== Gallus gallus RBM14, RNA binding motif protein 14 [A0A1D5PHL1] ==

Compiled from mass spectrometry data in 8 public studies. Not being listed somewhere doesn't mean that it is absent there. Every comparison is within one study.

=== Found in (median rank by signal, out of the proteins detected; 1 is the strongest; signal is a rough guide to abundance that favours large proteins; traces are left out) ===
DT40 cells: rank 690 of 5100 (2 studies, 640 to 750)
bursa of Fabricius (Gallus gallus with Reticuloendotheliosis virus): rank 740 of 5600 (1 study)
chondrogenic micromass culture: rank 1100 of 5900 (1 study)
brain: rank 1900 of 6300 (1 study)
liver: rank 2300 of 5300 (1 study)
midbrain: rank 2500 of 5800 (1 study)

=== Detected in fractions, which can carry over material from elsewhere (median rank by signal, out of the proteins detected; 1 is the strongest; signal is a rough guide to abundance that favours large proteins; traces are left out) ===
DT40 cells, chromatin: rank 110 of 4200 (1 study)

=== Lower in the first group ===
chondrogenic micromass cultures from chicken embryonic limb bud chondroprogenitor cells | day 15 vs day 1 of chondrogenic culture | 3x (n=3)
chondrogenic micromass cultures from chicken embryonic limb bud chondroprogenitor cells | day 6 vs day 1 of chondrogenic culture | 4x (n=3)

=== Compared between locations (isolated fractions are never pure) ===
Gallus gallus embryo cells | migrasomes (collagen) vs cell body | 2.7x lower (n=3)
Gallus gallus embryo cells | migrasomes (trypsin) vs cell body | 2.7x lower (n=2)